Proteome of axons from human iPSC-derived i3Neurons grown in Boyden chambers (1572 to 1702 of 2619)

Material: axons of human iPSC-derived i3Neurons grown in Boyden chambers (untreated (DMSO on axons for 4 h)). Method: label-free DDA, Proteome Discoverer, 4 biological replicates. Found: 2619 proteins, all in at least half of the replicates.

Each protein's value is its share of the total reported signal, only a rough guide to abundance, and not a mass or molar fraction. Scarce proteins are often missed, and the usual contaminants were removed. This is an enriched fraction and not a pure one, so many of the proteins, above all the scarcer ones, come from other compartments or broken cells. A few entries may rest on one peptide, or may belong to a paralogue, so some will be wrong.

{"rank": 1572, "symbol": "LAMB1", "name": "Laminin subunit beta-1", "share (ppm)": 22, "seen in": "4/4", "annotated in": "secreted and extracellular space"}
{"rank": 1573, "symbol": "MADD", "name": "MAP kinase-activating death domain protein", "share (ppm)": 22, "seen in": "4/4", "annotated in": "cell membrane and cytoplasm"}
{"rank": 1574, "symbol": "PIP5K1C", "name": "Phosphatidylinositol 4-phosphate 5-kinase type-1 gamma", "share (ppm)": 22, "seen in": "4/4", "annotated in": "cell membrane and endomembrane system"}
{"rank": 1575, "symbol": "SCN9A", "name": "Sodium channel protein type 9 subunit alpha", "share (ppm)": 22, "seen in": "3/4", "annotated in": "cell membrane and cell projection"}
{"rank": 1576, "symbol": "SLC27A4", "name": "Long-chain fatty acid transport protein 4", "share (ppm)": 22, "seen in": "4/4", "annotated in": "endoplasmic reticulum"}
{"rank": 1577, "symbol": "VPS11", "name": "Vacuolar protein sorting-associated protein 11 homolog", "share (ppm)": 22, "seen in": "4/4", "annotated in": "endosome and late endosome membrane"}
{"rank": 1578, "symbol": "HNRNPH3", "name": "Heterogeneous nuclear ribonucleoprotein H3", "share (ppm)": 22, "seen in": "4/4", "annotated in": "nucleus"}
{"rank": 1579, "symbol": "SQLE", "name": "Squalene monooxygenase", "share (ppm)": 22, "seen in": "4/4", "annotated in": "microsome membrane and endoplasmic reticulum"}
{"rank": 1580, "symbol": "ECPAS", "name": "Proteasome adapter and scaffold protein ECM29", "share (ppm)": 22, "seen in": "4/4", "annotated in": "endoplasmic reticulum and endosome"}
{"rank": 1581, "symbol": "RPL23A", "name": "Large ribosomal subunit protein uL23", "share (ppm)": 22, "seen in": "4/4", "annotated in": "cytoplasm and nucleus"}
{"rank": 1582, "symbol": "DICER1", "name": "Endoribonuclease Dicer", "share (ppm)": 22, "seen in": "4/4", "annotated in": "cytoplasm and perinuclear region"}
{"rank": 1583, "symbol": "CD81", "name": "CD81 antigen", "share (ppm)": 22, "seen in": "4/4", "annotated in": "cell membrane and basolateral cell membrane"}
{"rank": 1584, "symbol": "MYO9A", "name": "Unconventional myosin-IXa", "share (ppm)": 22, "seen in": "4/4", "annotated in": "membrane and cytoplasm"}
{"rank": 1585, "symbol": "VPS33A", "name": "Vacuolar protein sorting-associated protein 33A", "share (ppm)": 22, "seen in": "4/4", "annotated in": "cytoplasmic vesicle and late endosome membrane"}
{"rank": 1586, "symbol": "NDUFA5", "name": "NADH dehydrogenase [ubiquinone] 1 alpha subcomplex subunit 5", "share (ppm)": 22, "seen in": "4/4", "annotated in": "mitochondrion"}
{"rank": 1587, "symbol": "CAMK2D", "name": "Calcium/calmodulin-dependent protein kinase type II subunit delta", "share (ppm)": 22, "seen in": "4/4", "annotated in": "cell membrane and sarcolemma"}
{"rank": 1588, "symbol": "VPS33B", "name": "Vacuolar protein sorting-associated protein 33B", "share (ppm)": 22, "seen in": "4/4", "annotated in": "late endosome membrane and lysosome"}
{"rank": 1589, "symbol": "UNC79", "name": "Protein unc-79 homolog", "share (ppm)": 22, "seen in": "4/4", "annotated in": "cell membrane"}
{"rank": 1590, "symbol": "RPS23", "name": "Small ribosomal subunit protein uS12", "share (ppm)": 21, "seen in": "4/4", "annotated in": "cytoplasm and cytosol"}
{"rank": 1591, "symbol": "IPO4", "name": "Importin-4", "share (ppm)": 21, "seen in": "4/4", "annotated in": "cytoplasm and nucleus"}
{"rank": 1592, "symbol": "REXO2", "name": "Oligoribonuclease, mitochondrial", "share (ppm)": 21, "seen in": "4/4", "annotated in": "mitochondrion and cytoplasm"}
{"rank": 1593, "symbol": "YBX1", "name": "Y-box-binding protein 1", "share (ppm)": 21, "seen in": "4/4", "annotated in": "cytoplasm and nucleus"}
{"rank": 1594, "symbol": "MTHFD1L", "name": "Monofunctional C1-tetrahydrofolate synthase, mitochondrial", "share (ppm)": 21, "seen in": "4/4", "annotated in": "mitochondrion"}
{"rank": 1595, "symbol": "LRRC8A", "name": "Volume-regulated anion channel subunit LRRC8A", "share (ppm)": 21, "seen in": "4/4", "annotated in": "cell membrane and lysosome"}
{"rank": 1596, "symbol": "CDC42BPA", "name": "Serine/threonine-protein kinase MRCK alpha", "share (ppm)": 21, "seen in": "4/4", "annotated in": "cytoplasm and cell projection"}
{"rank": 1597, "symbol": "PDCD6", "name": "Programmed cell death protein 6", "share (ppm)": 21, "seen in": "3/4", "annotated in": "endoplasmic reticulum and cytoplasmic vesicle"}
{"rank": 1598, "symbol": "SLC8A2", "name": "Sodium/calcium exchanger 2", "share (ppm)": 21, "seen in": "4/4", "annotated in": "cell membrane and basolateral cell membrane"}
{"rank": 1599, "symbol": "EIF3L", "name": "Eukaryotic translation initiation factor 3 subunit L", "share (ppm)": 21, "seen in": "4/4", "annotated in": "cytoplasm"}
{"rank": 1600, "symbol": "NDUFS7", "name": "NADH dehydrogenase [ubiquinone] iron-sulfur protein 7, mitochondrial", "share (ppm)": 21, "seen in": "4/4", "annotated in": "mitochondrion"}
{"rank": 1601, "symbol": "SYNGR1", "name": "Synaptogyrin-1", "share (ppm)": 21, "seen in": "4/4", "annotated in": "cytoplasmic vesicle and secretory vesicle"}
{"rank": 1602, "symbol": "RPA1", "name": "Replication protein A 70 kDa DNA-binding subunit", "share (ppm)": 21, "seen in": "4/4", "annotated in": "nucleus and pml body"}
{"rank": 1603, "symbol": "SLC18A2", "name": "Synaptic vesicular amine transporter", "share (ppm)": 21, "seen in": "4/4", "annotated in": "cytoplasmic vesicle and secretory vesicle"}
{"rank": 1604, "symbol": "RAE1", "name": "mRNA export factor RAE1", "share (ppm)": 21, "seen in": "4/4", "annotated in": "cytoplasm and nucleus"}
{"rank": 1605, "symbol": "SRCIN1", "name": "SRC kinase signaling inhibitor 1", "share (ppm)": 21, "seen in": "4/4", "annotated in": "cytoplasm and cytoskeleton"}
{"rank": 1606, "symbol": "ARPC5L", "name": "Actin-related protein 2/3 complex subunit 5-like protein", "share (ppm)": 21, "seen in": "4/4", "annotated in": "cytoplasm and cytoskeleton"}
{"rank": 1607, "symbol": "GFPT1", "name": "Glutamine--fructose-6-phosphate aminotransferase [isomerizing] 1", "share (ppm)": 21, "seen in": "4/4", "annotated in": ""}
{"rank": 1608, "symbol": "DKC1", "name": "H/ACA ribonucleoprotein complex subunit DKC1", "share (ppm)": 21, "seen in": "4/4", "annotated in": "nucleus and nucleolus"}
{"rank": 1609, "symbol": "PGAM5", "name": "Serine/threonine-protein phosphatase PGAM5, mitochondrial", "share (ppm)": 21, "seen in": "4/4", "annotated in": "mitochondrion"}
{"rank": 1610, "symbol": "ELP1", "name": "Elongator complex protein 1", "share (ppm)": 21, "seen in": "4/4", "annotated in": "cytoplasm and nucleus"}
{"rank": 1611, "symbol": "COPE", "name": "Coatomer subunit epsilon", "share (ppm)": 20, "seen in": "4/4", "annotated in": "cytoplasm and Golgi"}
{"rank": 1612, "symbol": "SH3GL2", "name": "Endophilin-A1", "share (ppm)": 20, "seen in": "4/4", "annotated in": "cytoplasm and membrane"}
{"rank": 1613, "symbol": "PDE10A", "name": "cAMP and cAMP-inhibited cGMP 3',5'-cyclic phosphodiesterase 10A", "share (ppm)": 20, "seen in": "4/4", "annotated in": "cytoplasm and cytosol"}
{"rank": 1614, "symbol": "ACSS2", "name": "Acetyl-coenzyme A synthetase, cytoplasmic", "share (ppm)": 20, "seen in": "4/4", "annotated in": "cytoplasm and cytosol"}
{"rank": 1615, "symbol": "HIP1", "name": "Huntingtin-interacting protein 1", "share (ppm)": 20, "seen in": "3/4", "annotated in": "cytoplasm and nucleus"}
{"rank": 1616, "symbol": "CARS2", "name": "Probable cysteine--tRNA ligase, mitochondrial", "share (ppm)": 20, "seen in": "4/4", "annotated in": "mitochondrion"}
{"rank": 1617, "symbol": "NECTIN1", "name": "Nectin-1", "share (ppm)": 20, "seen in": "4/4", "annotated in": "cell membrane and cell junction"}
{"rank": 1618, "symbol": "NDUFA6", "name": "NADH dehydrogenase [ubiquinone] 1 alpha subcomplex subunit 6", "share (ppm)": 20, "seen in": "4/4", "annotated in": "mitochondrion"}
{"rank": 1619, "symbol": "PPOX", "name": "Protoporphyrinogen oxidase", "share (ppm)": 20, "seen in": "4/4", "annotated in": "mitochondrion"}
{"rank": 1620, "symbol": "ATP6V1F", "name": "V-type proton ATPase subunit F", "share (ppm)": 20, "seen in": "4/4", "annotated in": "cytoplasmic vesicle and secretory vesicle"}
{"rank": 1621, "symbol": "CAMK2B", "name": "Calcium/calmodulin-dependent protein kinase type II subunit beta", "share (ppm)": 20, "seen in": "4/4", "annotated in": "cytoplasm and cytoskeleton"}
{"rank": 1622, "symbol": "BIN1", "name": "Myc box-dependent-interacting protein 1", "share (ppm)": 20, "seen in": "4/4", "annotated in": "nucleus and cytoplasm"}
{"rank": 1623, "symbol": "RPS20", "name": "Small ribosomal subunit protein uS10", "share (ppm)": 20, "seen in": "4/4", "annotated in": "cytoplasm"}
{"rank": 1624, "symbol": "GRM2", "name": "Metabotropic glutamate receptor 2", "share (ppm)": 20, "seen in": "4/4", "annotated in": "cell membrane and synapse"}
{"rank": 1625, "symbol": "ABCB7", "name": "Iron-sulfur clusters transporter ABCB7, mitochondrial", "share (ppm)": 20, "seen in": "4/4", "annotated in": "mitochondrion"}
{"rank": 1626, "symbol": "QARS1", "name": "Glutamine--tRNA ligase", "share (ppm)": 20, "seen in": "4/4", "annotated in": "cytoplasm and cytosol"}
{"rank": 1627, "symbol": "TSPAN7", "name": "Tetraspanin-7", "share (ppm)": 20, "seen in": "4/4", "annotated in": "membrane"}
{"rank": 1628, "symbol": "PITPNC1", "name": "Cytoplasmic phosphatidylinositol transfer protein 1", "share (ppm)": 20, "seen in": "4/4", "annotated in": "cytoplasm"}
{"rank": 1629, "symbol": "BOD1L1", "name": "Biorientation of chromosomes in cell division protein 1-like 1", "share (ppm)": 20, "seen in": "4/4", "annotated in": "chromosome"}
{"rank": 1630, "symbol": "TUBB8", "name": "Tubulin beta-8 chain", "share (ppm)": 20, "seen in": "4/4", "annotated in": "cytoplasm and cytoskeleton"}
{"rank": 1631, "symbol": "FUBP1", "name": "Far upstream element-binding protein 1", "share (ppm)": 20, "seen in": "4/4", "annotated in": "nucleus"}
{"rank": 1632, "symbol": "UCHL5", "name": "Ubiquitin carboxyl-terminal hydrolase isozyme L5", "share (ppm)": 19, "seen in": "4/4", "annotated in": "cytoplasm and nucleus"}
{"rank": 1633, "symbol": "FMNL3", "name": "Formin-like protein 3", "share (ppm)": 19, "seen in": "2/4", "annotated in": "cytoplasm and cell membrane"}
{"rank": 1634, "symbol": "TMEM147", "name": "BOS complex subunit TMEM147", "share (ppm)": 19, "seen in": "4/4", "annotated in": "endoplasmic reticulum and nucleus"}
{"rank": 1635, "symbol": "NDUFB9", "name": "NADH dehydrogenase [ubiquinone] 1 beta subcomplex subunit 9", "share (ppm)": 19, "seen in": "4/4", "annotated in": "mitochondrion"}
{"rank": 1636, "symbol": "GFUS", "name": "GDP-L-fucose synthase", "share (ppm)": 19, "seen in": "4/4", "annotated in": ""}
{"rank": 1637, "symbol": "NIT2", "name": "Omega-amidase NIT2", "share (ppm)": 19, "seen in": "4/4", "annotated in": "cytoplasm"}
{"rank": 1638, "symbol": "FNTA", "name": "Protein farnesyltransferase/geranylgeranyltransferase type-1 subunit alpha", "share (ppm)": 19, "seen in": "4/4", "annotated in": ""}
{"rank": 1639, "symbol": "ACYP1", "name": "Acylphosphatase-1", "share (ppm)": 19, "seen in": "4/4", "annotated in": ""}
{"rank": 1640, "symbol": "PPCS", "name": "Phosphopantothenate--cysteine ligase", "share (ppm)": 19, "seen in": "4/4", "annotated in": ""}
{"rank": 1641, "symbol": "ARFGEF3", "name": "Brefeldin A-inhibited guanine nucleotide-exchange protein 3", "share (ppm)": 19, "seen in": "4/4", "annotated in": "cytoplasm and cytoplasmic vesicle"}
{"rank": 1642, "symbol": "ABCF1", "name": "ATP-binding cassette sub-family F member 1", "share (ppm)": 19, "seen in": "4/4", "annotated in": "cytoplasm and nucleus"}
{"rank": 1643, "symbol": "MLEC", "name": "Malectin", "share (ppm)": 19, "seen in": "4/4", "annotated in": "endoplasmic reticulum"}
{"rank": 1644, "symbol": "HIBADH", "name": "3-hydroxyisobutyrate dehydrogenase, mitochondrial", "share (ppm)": 19, "seen in": "4/4", "annotated in": "mitochondrion"}
{"rank": 1645, "symbol": "TMEM205", "name": "Transmembrane protein 205", "share (ppm)": 19, "seen in": "4/4", "annotated in": "membrane"}
{"rank": 1646, "symbol": "GPX1", "name": "Glutathione peroxidase 1", "share (ppm)": 19, "seen in": "4/4", "annotated in": "cytoplasm and mitochondrion"}
{"rank": 1647, "symbol": "WBP2", "name": "WW domain-binding protein 2", "share (ppm)": 19, "seen in": "3/4", "annotated in": "cytoplasm and nucleus"}
{"rank": 1648, "symbol": "DIRAS1", "name": "GTP-binding protein Di-Ras1", "share (ppm)": 19, "seen in": "4/4", "annotated in": "cell membrane"}
{"rank": 1649, "symbol": "EIF4H", "name": "Eukaryotic translation initiation factor 4H", "share (ppm)": 19, "seen in": "4/4", "annotated in": "cytoplasm and perinuclear region"}
{"rank": 1650, "symbol": "PRCP", "name": "Lysosomal Pro-X carboxypeptidase", "share (ppm)": 19, "seen in": "4/4", "annotated in": "lysosome"}
{"rank": 1651, "symbol": "HDGF", "name": "Hepatoma-derived growth factor", "share (ppm)": 19, "seen in": "4/4", "annotated in": "nucleus and cytoplasm"}
{"rank": 1652, "symbol": "XKR4", "name": "XK-related protein 4", "share (ppm)": 19, "seen in": "4/4", "annotated in": "cell membrane"}
{"rank": 1653, "symbol": "MTMR2", "name": "Phosphatidylinositol-3,5-bisphosphate 3-phosphatase MTMR2", "share (ppm)": 19, "seen in": "4/4", "annotated in": "cytoplasm and early endosome membrane"}
{"rank": 1654, "symbol": "CBL", "name": "E3 ubiquitin-protein ligase CBL", "share (ppm)": 19, "seen in": "4/4", "annotated in": "cytoplasm and cell membrane"}
{"rank": 1655, "symbol": "SH3PXD2B", "name": "SH3 and PX domain-containing protein 2B", "share (ppm)": 19, "seen in": "4/4", "annotated in": "cytoplasm and cell projection"}
{"rank": 1656, "symbol": "SAE1", "name": "SUMO-activating enzyme subunit 1", "share (ppm)": 19, "seen in": "4/4", "annotated in": "nucleus"}
{"rank": 1657, "symbol": "MOGS", "name": "Mannosyl-oligosaccharide glucosidase", "share (ppm)": 19, "seen in": "4/4", "annotated in": "endoplasmic reticulum"}
{"rank": 1658, "symbol": "GIT1", "name": "ARF GTPase-activating protein GIT1", "share (ppm)": 19, "seen in": "4/4", "annotated in": "cytoplasm and synapse"}
{"rank": 1659, "symbol": "EWSR1", "name": "RNA-binding protein EWS", "share (ppm)": 19, "seen in": "4/4", "annotated in": "nucleus and cytoplasm"}
{"rank": 1660, "symbol": "THRAP3", "name": "Thyroid hormone receptor-associated protein 3", "share (ppm)": 19, "seen in": "4/4", "annotated in": "nucleus and nucleoplasm"}
{"rank": 1661, "symbol": "DHTKD1", "name": "2-oxoadipate dehydrogenase complex component E1", "share (ppm)": 19, "seen in": "4/4", "annotated in": "mitochondrion"}
{"rank": 1662, "symbol": "NAGA", "name": "Alpha-N-acetylgalactosaminidase", "share (ppm)": 19, "seen in": "4/4", "annotated in": "lysosome"}
{"rank": 1663, "symbol": "PAM", "name": "Peptidyl-glycine alpha-amidating monooxygenase", "share (ppm)": 19, "seen in": "4/4", "annotated in": "cytoplasmic vesicle and secretory vesicle membrane"}
{"rank": 1664, "symbol": "TSG101", "name": "Tumor susceptibility gene 101 protein", "share (ppm)": 18, "seen in": "4/4", "annotated in": "cytoplasm and early endosome membrane"}
{"rank": 1665, "symbol": "DCAF7", "name": "DDB1- and CUL4-associated factor 7", "share (ppm)": 18, "seen in": "4/4", "annotated in": "cytoplasm and nucleus"}
{"rank": 1666, "symbol": "SEMA4C", "name": "Semaphorin-4C", "share (ppm)": 18, "seen in": "4/4", "annotated in": "postsynaptic density membrane and cytoplasmic vesicle"}
{"rank": 1667, "symbol": "WDR77", "name": "Methylosome protein WDR77", "share (ppm)": 18, "seen in": "4/4", "annotated in": "nucleus and cytoplasm"}
{"rank": 1668, "symbol": "ARL2", "name": "ADP-ribosylation factor-like protein 2", "share (ppm)": 18, "seen in": "4/4", "annotated in": "mitochondrion and cytoplasm"}
{"rank": 1669, "symbol": "SLIT1", "name": "Slit homolog 1 protein", "share (ppm)": 18, "seen in": "4/4", "annotated in": "secreted"}
{"rank": 1670, "symbol": "CHMP2A", "name": "Charged multivesicular body protein 2a", "share (ppm)": 18, "seen in": "4/4", "annotated in": "late endosome membrane and nucleus"}
{"rank": 1671, "symbol": "STRN4", "name": "Striatin-4", "share (ppm)": 18, "seen in": "4/4", "annotated in": "cytoplasm"}
{"rank": 1672, "symbol": "RPS5", "name": "Small ribosomal subunit protein uS7", "share (ppm)": 18, "seen in": "4/4", "annotated in": "cytoplasm and nucleus"}
{"rank": 1673, "symbol": "NUDT10", "name": "Diphosphoinositol polyphosphate phosphohydrolase 3-alpha", "share (ppm)": 18, "seen in": "4/4", "annotated in": "cytoplasm"}
{"rank": 1674, "symbol": "SRSF7", "name": "Serine/arginine-rich splicing factor 7", "share (ppm)": 18, "seen in": "4/4", "annotated in": "nucleus and cytoplasm"}
{"rank": 1675, "symbol": "TXNDC5", "name": "Thioredoxin domain-containing protein 5", "share (ppm)": 18, "seen in": "4/4", "annotated in": "endoplasmic reticulum"}
{"rank": 1676, "symbol": "CPSF3", "name": "Cleavage and polyadenylation specificity factor subunit 3", "share (ppm)": 18, "seen in": "4/4", "annotated in": "nucleus"}
{"rank": 1677, "symbol": "SIRT2", "name": "NAD-dependent protein deacetylase sirtuin-2", "share (ppm)": 18, "seen in": "4/4", "annotated in": "nucleus and cytoplasm"}
{"rank": 1678, "symbol": "SPCS3", "name": "Signal peptidase complex subunit 3", "share (ppm)": 18, "seen in": "4/4", "annotated in": "endoplasmic reticulum"}
{"rank": 1679, "symbol": "PDHX", "name": "Pyruvate dehydrogenase protein X component, mitochondrial", "share (ppm)": 18, "seen in": "4/4", "annotated in": "mitochondrion"}
{"rank": 1680, "symbol": "SRSF5", "name": "Serine/arginine-rich splicing factor 5", "share (ppm)": 18, "seen in": "4/4", "annotated in": "nucleus"}
{"rank": 1681, "symbol": "TARDBP", "name": "TAR DNA-binding protein 43", "share (ppm)": 18, "seen in": "4/4", "annotated in": "nucleus and cytoplasm"}
{"rank": 1682, "symbol": "PSME4", "name": "Proteasome activator complex subunit 4", "share (ppm)": 18, "seen in": "4/4", "annotated in": "cytoplasm and cytosol"}
{"rank": 1683, "symbol": "DHX15", "name": "ATP-dependent RNA helicase DHX15", "share (ppm)": 18, "seen in": "4/4", "annotated in": "nucleus and nucleolus"}
{"rank": 1684, "symbol": "FXR2", "name": "RNA-binding protein FXR2", "share (ppm)": 18, "seen in": "4/4", "annotated in": "cytoplasm and cytoplasmic ribonucleoprotein granule"}
{"rank": 1685, "symbol": "RPL21", "name": "Large ribosomal subunit protein eL21", "share (ppm)": 18, "seen in": "4/4", "annotated in": "cytoplasm and cytosol"}
{"rank": 1686, "symbol": "TPD52L2", "name": "Tumor protein D54", "share (ppm)": 18, "seen in": "4/4", "annotated in": ""}
{"rank": 1687, "symbol": "ARHGAP21", "name": "Rho GTPase-activating protein 21", "share (ppm)": 18, "seen in": "4/4", "annotated in": "Golgi and cell junction"}
{"rank": 1688, "symbol": "DHX36", "name": "ATP-dependent DNA/RNA helicase DHX36", "share (ppm)": 18, "seen in": "4/4", "annotated in": "nucleus and cytoplasm"}
{"rank": 1689, "symbol": "BCS1L", "name": "Mitochondrial chaperone BCS1", "share (ppm)": 18, "seen in": "4/4", "annotated in": "mitochondrion"}
{"rank": 1690, "symbol": "AFAP1", "name": "Actin filament-associated protein 1", "share (ppm)": 18, "seen in": "4/4", "annotated in": "cytoplasm and cytoskeleton"}
{"rank": 1691, "symbol": "NRP1", "name": "Neuropilin-1", "share (ppm)": 18, "seen in": "4/4", "annotated in": "secreted and mitochondrion"}
{"rank": 1692, "symbol": "LAMA5", "name": "Laminin subunit alpha-5", "share (ppm)": 18, "seen in": "3/4", "annotated in": "secreted and extracellular space"}
{"rank": 1693, "symbol": "PTPN23", "name": "Tyrosine-protein phosphatase non-receptor type 23", "share (ppm)": 18, "seen in": "3/4", "annotated in": "nucleus and cytoplasm"}
{"rank": 1694, "symbol": "NADSYN1", "name": "Glutamine-dependent NAD(+) synthetase", "share (ppm)": 18, "seen in": "4/4", "annotated in": ""}
{"rank": 1695, "symbol": "KIFBP", "name": "KIF-binding protein", "share (ppm)": 18, "seen in": "4/4", "annotated in": "cytoplasm and cytoskeleton"}
{"rank": 1696, "symbol": "PTBP1", "name": "Polypyrimidine tract-binding protein 1", "share (ppm)": 17, "seen in": "4/4", "annotated in": "nucleus"}
{"rank": 1697, "symbol": "ATG3", "name": "Ubiquitin-like-conjugating enzyme ATG3", "share (ppm)": 17, "seen in": "4/4", "annotated in": "cytoplasm"}
{"rank": 1698, "symbol": "CAD", "name": "Multifunctional protein CAD", "share (ppm)": 17, "seen in": "4/4", "annotated in": "cytoplasm and nucleus"}
{"rank": 1699, "symbol": "ZYX", "name": "Zyxin", "share (ppm)": 17, "seen in": "4/4", "annotated in": "cytoplasm and cytoskeleton"}
{"rank": 1700, "symbol": "CNOT1", "name": "CCR4-NOT transcription complex subunit 1", "share (ppm)": 17, "seen in": "4/4", "annotated in": "cytoplasm and p-body"}
{"rank": 1701, "symbol": "HNRNPAB", "name": "Heterogeneous nuclear ribonucleoprotein A/B", "share (ppm)": 17, "seen in": "4/4", "annotated in": "nucleus and cytoplasm"}
{"rank": 1702, "symbol": "PSPC1", "name": "Paraspeckle component 1", "share (ppm)": 17, "seen in": "3/4", "annotated in": "nucleus and nucleolus"}